# Homo sapiens MAP9 Microtubule-associated protein 9 [Q49MG5]

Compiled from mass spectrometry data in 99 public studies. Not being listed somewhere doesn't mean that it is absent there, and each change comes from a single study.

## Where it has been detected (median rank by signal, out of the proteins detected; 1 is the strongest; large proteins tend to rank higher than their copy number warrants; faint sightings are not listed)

RCC4 cells [#520 of 6300 (1 study)]
honeycomb cyst airway [#780 of 3500 (1 study)]
testis [#710 of 2000 (1 study)]
BT-20 cells [#1700 of 8100 (1 study)]
mesenchymal stem cells [#2000 of 7500 (1 study)]
SEM cells [#2200 of 8100 (1 study)]
small airway [#1400 of 2600 (1 study)]
BE(2)-C cells [#2300 of 7400 (1 study)]
LNCaP AI cells [#2200 of 6700 (1 study)]
MO3.13 cells [#1300 of 2000 (1 study)]
prefrontal cortex [#3000 of 8500 (1 study)]
lung tumor [#2000 of 3400 (1 study)]
HEK293T cells [#3000 of 6400 (11 studies, middle half 2500 to 3600)]
RC-K8 cells [#3300 of 7800 (1 study)]
RKO cells [#3300 of 7400 (1 study)]
MOLT-4 cells [#3300 of 6100 (1 study)]
PC-3 cells [#3700 of 7500 (3 studies, 2900 to 5200)]
cultured breast cell line [#3700 of 6900 (1 study)]
pelvis [#3300 of 5400 (1 study)]
K029A cells [#3600 of 6300 (1 study)]
EBC-1 cells [#3800 of 7100 (1 study)]
kidney tubular epithelial cells [#4500 of 9200 (1 study)]
HEK293 cells [#4000 of 7100 (7 studies, 690 to 5700)]
MD55A3 cells [#4300 of 7700 (1 study)]
SCaBER cells [#3600 of 5400 (1 study)]
2-cell embryo [#3800 of 6100 (1 study)]
GAMG cells [#4300 of 7400 (1 study)]
MM.1S cells [#4600 of 8300 (1 study)]
proximal tubular epithelial cells [#4100 of 6400 (1 study)]
Ramos cells [#4200 of 6600 (1 study)]
cerebral organoids [#4300 of 6900 (2 studies, 3400 to 5200)]
iPSC-derived dopaminergic neurons [#5000 of 8800 (1 study)]
HAP1 cells [#4500 of 7200 (3 studies, 4300 to 5900)]
A375 cells [#4800 of 7900 (2 studies, 3500 to 6100)]
valve interstitial cells [#4700 of 7600 (1 study)]
QBI-293 cells [#4600 of 7000 (1 study)]
VCaP cells [#4700 of 7100 (1 study)]
SW1990 cells [#4700 of 7000 (1 study)]
CD34+ hematopoietic stem/progenitor cells [#4700 of 7000 (1 study)]
hTERT RPE-1 cells [#4800 of 7100 (1 study)]
melanoma cells [#4900 of 7400 (1 study)]
prostate cancer cells [#5700 of 9600 (1 study)]
ARPE-19 cells [#5300 of 8300 (1 study)]
foreskin fibroblasts [#4900 of 7200 (1 study)]
ovarian tumor [#5000 of 7300 (1 study)]
retinal pigment epithelium [#5000 of 7100 (1 study)]
renal proximal tubular epithelial cells [#5100 of 7500 (1 study)]
U-87 MG cells [#5100 of 7400 (1 study)]
MCF7 cells [#5400 of 8300 (3 studies, 3700 to 5400)]
induced pluripotent stem cells [#5100 of 7200 (1 study)]
renal proximal tubular epithelial cells (Homo sapiens with BK polyomavirus) [#5200 of 7500 (1 study)]
A-498 cells [#5200 of 7400 (1 study)]
urothelial cells [#5200 of 7500 (1 study)]
urothelial cells (Homo sapiens with BK polyomavirus) [#5200 of 7500 (1 study)]
iPSC-derived neural cells [#5600 of 8300 (1 study)]
iPSC-derived cardiomyocytes [#7400 of 11000 (1 study)]

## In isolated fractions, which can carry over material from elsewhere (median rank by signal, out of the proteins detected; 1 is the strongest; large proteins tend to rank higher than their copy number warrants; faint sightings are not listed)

myoblasts, membranes [#460 of 3000 (1 study)]
MRC-5 cells, membranes [#490 of 2800 (1 study)]
SHEP21N cells, membranes [#660 of 3200 (1 study)]
rhabdomyosarcoma cells, membranes [#1300 of 4500 (1 study)]

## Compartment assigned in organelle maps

nucleus (UniProt gives cytoplasm and cytoskeleton) [NCI-H1975 cells, NCI-H2009 cells, HEK293 cells, CFBE41o- cells]

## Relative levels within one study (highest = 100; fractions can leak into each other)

prostate cancer cell lines 100, bone cancer cell lines 86, breast cancer cell lines 64, pancreas cancer cell lines 61, down to pleura cancer cell lines 14
BT-20 cells 100, HCC1419 cells 72, SUM149PT cells 63, T47D cells 60, down to CAL-51 cells 42
SUM185PE cells 100, MDA-MB-468 cells 59, HCC1599 cells 45, HCC1937 cells 44, down to HCC2157 cells 18
HCC1937 cells 100, MDA-MB-468 cells 88, SUM185PE cells 85, MDA-MB-453 cells 78, down to HCC2157 cells 25
HEK293T cells 100, RPE1 cells 75, U2OS cells 62, HCT116 cells 11

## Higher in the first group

EBV infection (2 days) vs uninfected [primary B cells isolated from human peripheral blood and cultured]: 1.4x (n=3)
embryoid body differentiation vs undifferentiated stem cells [embryoid bodies differentiated from human H9 embryonic stem cells vs human H9 embryonic stem cells]: 1.4x (n=3)
5 µM FRB44 vs untreated [patient-derived GNS166 glioma stem cells cultured as adherent neural stem cell cultures]: 2x (n=4)
5 µM FRB56 vs untreated [patient-derived GNS166 glioma stem cells cultured as adherent neural stem cell cultures]: 2.4x (n=4)
FLAG-UPF3A overexpression vs wild type [human HEK293 cells]: quantified only in UPF3A overexpression (n=4)
cysteine-free vs cysteine-containing medium, LRRC58 siRNA [human HEK293T cells]: 1.7x (n=3)
MG132 (from 2 h after infection) vs no MG132, in vaccinia virus infection at 12 h [human HFFF-TERT fibroblasts]: 1.5x (n=3)
8 uM Bortezomib (4 h) vs untreated, proliferative cells [human IMR90 lung fibroblasts]: 1.7x (n=4)
8 uM Bortezomib (4 h) vs untreated, senescent cells [human IMR90 lung fibroblasts]: 2x (n=4)
day 4 of differentiation vs day 0 iPSCs [human Ff-I01 iPSCs differentiated into hepatocyte-like cells in 2D culture]: 1.8x (n=2)
day 7 of differentiation vs day 0 iPSCs [human Ff-I01 iPSCs differentiated into hepatocyte-like cells in 2D culture]: 3.2x (n=3)
day 9 of differentiation vs day 0 iPSCs [human Ff-I01 iPSCs differentiated into hepatocyte-like cells in 2D culture]: 2.6x (n=3)
day 11 of differentiation vs day 0 iPSCs [human Ff-I01 iPSCs differentiated into hepatocyte-like cells in 2D culture]: 1.9x (n=3)
day 13 of differentiation vs day 0 iPSCs [human Ff-I01 iPSCs differentiated into hepatocyte-like cells in 2D culture]: 1.7x (n=3)
chronic BRAF-inhibitor resistant vs parental, both DMSO-treated [human K029A melanoma cells]: 1.4x (n=3)
LNCaP prostate cancer cells vs benign RWPE-1 cells, both in MEM [human LNCaP prostate cancer cells vs human RWPE-1 benign prostate epithelial cells]: quantified only in LNCaP (n=3)
10 nM R1881 vs ethanol vehicle [human LNCaP cells grown in charcoal-stripped serum medium]: 2.2x (n=3)
PC3 prostate cancer cells vs benign RWPE-1 cells, both in MEM [human PC3 prostate cancer cells vs human RWPE-1 benign prostate epithelial cells]: quantified only in PC3 (n=3)
day 8 vs day 0 of neuronal induction, 2D culture [human ReNcell neural stem cells differentiated into neurons]: 2.1x (n=2)
2% DMSO vs N2B27 medium without DMSO [human naive pluripotent stem cells differentiated in 2D culture toward trophectoderm]: 1.9x

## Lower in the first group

A. baumannii outer membrane vesicles (100 μg/ml, 3 h) vs PBS [human A549 lung epithelial cells]: 1.8x (n=5)
CD44 siRNA knockdown vs control [human BT-20 breast cancer cells]: 1.6x (n=3)
FBL knockdown vs scrambled control, 96 h [cultured human cells]: 1.5x (n=3)
invasive carcinoma vs FOXJ1-negative epithelium [laser-microdissected epithelial cells from human fallopian tube lesions and high-grade serous carcinoma]: 2.1x (n=6)
BI03058451 (1 µM, 24 h) vs DMSO [human HEK293 cells]: 1.5x (n=3)
cycloheximide (100 µg/ml, 24 h) vs DMSO [human HEK293 cells]: 1.4x (n=3)
CC-885 (1 µM, 24 h) vs DMSO [human HEK293 cells]: 1.5x (n=3)
HBO1 overexpression vs empty vector [human HEK293T cells]: quantified only in vector control (n=3)
day 2 vs day 0 of neuronal differentiation [H9 human embryonic stem cells differentiating into induced neurons by NGN2 induction]: 1.9x (n=2)
day 4 vs day 0 of neuronal differentiation [H9 human embryonic stem cells differentiating into induced neurons by NGN2 induction]: 1.7x (n=2)
day 6 vs day 0 of neuronal differentiation [H9 human embryonic stem cells differentiating into induced neurons by NGN2 induction]: 2x (n=2)
day 8 vs day 0 of neuronal differentiation [H9 human embryonic stem cells differentiating into induced neurons by NGN2 induction]: 2.4x (n=2); this study has 2 more such comparisons
lesional psoriasis skin vs healthy control skin [laser-microdissected inner epidermis (excluding stratum corneum) of human skin biopsies]: 1.7x (n=8)
WEHI-092 (10 µM, 24 h) vs DMSO [human MDA-MB-231 breast cancer cells]: 1.5x (n=5)
WEHI-092 (6 h) vs DMSO [human MDA-MB-231 breast cancer cells]: 1.7x (n=5)
WEHI-092 (24 h) vs DMSO [human MDA-MB-231 breast cancer cells]: 1.5x (n=5)
12 h after enzymatic dissociation vs undissociated monolayer [human induced pluripotent stem cell-derived retinal pigment epithelium monolayers]: 2.1x (n=3)
48 h after enzymatic dissociation vs undissociated monolayer [human induced pluripotent stem cell-derived retinal pigment epithelium monolayers]: 1.5x (n=3)
differentiated vs undifferentiated, wild type [human SH-SY5Y neuroblastoma cells]: quantified only in Undiff WT (n=3)
Sertoli cell only syndrome vs obstructive azoospermia with normal spermatogenesis [formalin-fixed paraffin-embedded testis biopsies from men with azoospermia]: 1.6x (n=9)

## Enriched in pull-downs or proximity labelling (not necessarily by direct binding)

RAF1 catalytic domain-TurboID vs GFP-TurboID, both in full medium [streptavidin pull-downs of biotinylated proteins from human cells with doxycycline-inducible TurboID fusions]: 2.3x (n=3)
EPOP C-terminal mutant pull-down vs GFP alone [anti-FLAG pull-downs from human HEK293 cells stably expressing FLAG-HA-EPOP vs anti-FLAG pull-downs from human HEK293 cells stably expressing FLAG-HA-GFP]: quantified only in EPOP Cterm mutant (n=4)
EGFP-MAST1 truncation mast116 pull-down vs EGFP alone [GFP-Trap pull-downs from human HEK293 cells overexpressing EGFP-tagged constructs]: 14x (n=3)
EGFP-MAST1 truncation mast168 pull-down vs EGFP alone [GFP-Trap pull-downs from human HEK293 cells overexpressing EGFP-tagged constructs]: 8.8x (n=3)

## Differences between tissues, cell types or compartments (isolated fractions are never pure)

FOXJ1-positive vs FOXJ1-negative epithelium [laser-microdissected epithelial cells from human fallopian tube lesions and high-grade serous carcinoma]: 1.7x higher (n=25)

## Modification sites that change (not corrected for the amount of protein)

S392 phosphorylation (Q49MG5): 10% serum (10 min) vs untreated [human cardiac myocytes (HCM) in culture]: 13x higher (n=4)
S392 phosphorylation (Q49MG5): 10% serum (10 min) vs untreated [human ML-1 cells]: 280x higher (n=4)
S79 phosphorylation (Q49MG5): 2 µM rosiglitazone vs solvent control [differentiated human SGBS adipocytes at day 12]: 5.9x lower (n=4)
S79 phosphorylation (Q49MG5): 4 days vs 0 min of differentiation [human pluripotent stem cells differentiating into cerebral organoids]: 1.5x higher (n=4)
S79 phosphorylation (Q49MG5): 8 days vs 0 min of differentiation [human pluripotent stem cells differentiating into cerebral organoids]: 2.2x higher (n=4)
S79 phosphorylation (Q49MG5): additional 10% serum (10 min) vs untreated [human SU-DHL-4 cells]: 6x higher (n=4)